Yeast-derived proteins in commercial beers from multinational Australian breweries

Commercial Australian beers, here eleven lagers, pale ales, a dark ale and a porter from two multinational breweries, were precipitated, trypsin-digested and quantified by data-independent SWATH mass spectrometry. Beer proteins come from both the barley malt and the brewing yeast Saccharomyces cerevisiae, but this page covers only the yeast proteins. Many secreted yeast proteins carry O-linked oligomannose chains on serine and threonine.

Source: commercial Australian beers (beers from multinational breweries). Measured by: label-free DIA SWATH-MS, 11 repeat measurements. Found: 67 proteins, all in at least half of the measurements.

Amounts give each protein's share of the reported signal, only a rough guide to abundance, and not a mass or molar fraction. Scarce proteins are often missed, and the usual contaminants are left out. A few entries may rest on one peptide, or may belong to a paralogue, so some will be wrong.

| rank | gene | protein name | share (%) |
| --- | --- | --- | --- |
| 1 | PAU15 | Seripauperin-15 | 9.2 |
| 2 | TDH1 | Glyceraldehyde-3-phosphate dehydrogenase 1 | 7.6 |
| 3 | PAU23 | Seripauperin-23 | 7.2 |
| 4 | ENO1 | Enolase 1 | 6.2 |
| 5 | PAU5 | Seripauperin-5 | 6.1 |
| 6 | PST1 | Cell wall mannoprotein PST1 | 5.1 |
| 7 | IRC4 | Uncharacterized protein IRC4 | 4.6 |
| 8 | YGP1 | Protein YGP1 | 3.6 |
| 9 | CSS1 | Secreted protein CSS1 | 2.8 |
| 10 | TIR1 | Cold shock-induced protein TIR1 | 2.4 |
| 11 | ECM33 | Cell wall protein ECM33 | 2 |
| 12 | PAU24 | Seripauperin-24 | 2 |
| 13 | SCW4 | Probable family 17 glucosidase SCW4 | 1.9 |
| 14 | PRY1 | Protein PRY1 | 1.9 |
| 15 | PAU17 | Seripauperin-17 | 1.7 |
| 16 | TPI1 | Triosephosphate isomerase | 1.7 |
| 17 | TEF1 | Elongation factor 1-alpha | 1.6 |
| 18 | TRX2 | Thioredoxin-2 | 1.5 |
| 19 | EXG1 | Glucan 1,3-beta-glucosidase I/II | 1.4 |
| 20 | FBA1 | Fructose-bisphosphate aldolase | 1.2 |
| 21 | TDH3 | Glyceraldehyde-3-phosphate dehydrogenase 3 | 1.2 |
| 22 | PGK1 | Phosphoglycerate kinase | 1.2 |
| 23 | ENO2 | Enolase 2 | 1.1 |
| 24 | SIM1 | Probable secreted beta-glucosidase SIM1 | 1 |
| 25 | ZPS1 | Protein ZPS1 | 1 |
| 26 | HSP150 | Cell wall mannoprotein HSP150 | 0.92 |
| 27 | BGL2 | Glucan 1,3-beta-glucosidase | 0.81 |
| 28 | PIR3 | Cell wall mannoprotein PIR3 | 0.67 |
| 29 | PAU3 | Seripauperin-3 | 0.67 |
| 30 | GPM1 | Phosphoglycerate mutase 1 | 0.6 |
| 31 | CIS3 | Cell wall mannoprotein CIS3 | 0.59 |
| 32 | DSD1 | D-serine dehydratase | 0.57 |
| 33 | PDC1 | Pyruvate decarboxylase isozyme 1 | 0.56 |
| 34 | ADH1 | Alcohol dehydrogenase 1 | 0.53 |
| 35 | PLB2 | Lysophospholipase 2 | 0.48 |
| 36 | GAS1 | 1,3-beta-glucanosyltransferase GAS1 | 0.46 |
| 37 | SSA1 | Heat shock protein SSA1 | 0.44 |
| 38 | PAU16 | Seripauperin-16 | 0.36 |
| 39 | FLO10 | Flocculation protein FLO10 | 0.32 |
| 40 | SPF1 | Endoplasmic reticulum transmembrane helix translocase | 0.32 |
| 41 | TRX1 | Thioredoxin-1 | 0.3 |
| 42 | PFY1 | Profilin | 0.29 |
| 43 | TIP1 | Temperature shock-inducible protein 1 | 0.29 |
| 44 | GAS5 | 1,3-beta-glucanosyltransferase GAS5 | 0.24 |
| 45 | HSP12 | 12 kDa heat shock protein | 0.23 |
| 46 | ACB1 | Acyl-CoA-binding protein | 0.21 |
| 47 | COF1 | Cofilin | 0.2 |
| 48 | TIR3 | Cell wall protein TIR3 | 0.17 |
| 49 | SUC2 | Invertase 2 | 0.17 |
| 50 | DFG5 | Mannan endo-1,6-alpha-mannosidase DFG5 | 0.15 |
| 51 | TOS1 | Probable circularly permuted 1,3-beta-glucanase TOS1 | 0.13 |
| 52 | TFS1 | Carboxypeptidase Y inhibitor | 0.11 |
| 53 | DNF2 | Phospholipid-transporting ATPase DNF2 | 0.11 |
| 54 | FLO9 | Flocculation protein FLO9 | 0.11 |
| 55 | SIR4 | Regulatory protein SIR4 | 0.1 |
| 56 | HEM13 | Oxygen-dependent coproporphyrinogen-III oxidase | 0.094 |
| 57 | CDC19 | Pyruvate kinase 1 | 0.093 |
| 58 | PAU4 | Seripauperin-4 | 0.084 |
| 59 | ACO1 | Aconitate hydratase, mitochondrial | 0.081 |
| 60 | MET17 | Homocysteine/cysteine synthase | 0.058 |
| 61 | MDH1 | Malate dehydrogenase, mitochondrial | 0.054 |
| 62 | HYP2 | Eukaryotic translation initiation factor 5A-1 | 0.042 |
| 63 | COS7 | Protein COS7 | 0.04 |
| 64 | MET6 | 5-methyltetrahydropteroyltriglutamate--homocysteine methyltransferase | 0.038 |
| 65 | UTH1 | Probable secreted beta-glucosidase UTH1 | 0.037 |
| 66 | GRX2 | Glutaredoxin-2 | 0.028 |
| 67 | GRX1 | Glutaredoxin-1 | 0.022 |

Seripauperins (PAU15, PAU23, PAU5) and cell-wall mannoproteins such as PST1, YGP1, ECM33 and HSP150 are prominent. These are secreted or wall-anchored glycoproteins that yeast releases into the fermenting wort. Glycolytic enzymes such as TDH1, ENO1, TPI1 and PGK1 probably come from lysed yeast cells, and barley proteins, which make up much of beer's protein content, are not part of this list. Values are each protein's share of the total yeast protein signal, not absolute amounts.